**Homo sapiens ADP-ribosylation factor 3 (F5H423)**

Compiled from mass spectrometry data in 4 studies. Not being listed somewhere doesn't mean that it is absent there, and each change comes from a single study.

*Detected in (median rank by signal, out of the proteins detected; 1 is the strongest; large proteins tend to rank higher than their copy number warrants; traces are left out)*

- 786-O cells | no. 340 of 1600 (1 study)
- Caki-1 cells | no. 460 of 2200 (1 study)
- iPSC-derived astrocytes (Homo sapiens with JC polyomavirus) | no. 1400 of 7600 (1 study)
- ACH-3P cells | no. 1000 of 2600 (1 study)

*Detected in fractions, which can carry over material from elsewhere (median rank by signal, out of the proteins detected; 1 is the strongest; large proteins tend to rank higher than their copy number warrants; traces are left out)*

- lung, extracellular vesicles | no. 240 of 1800 (1 study)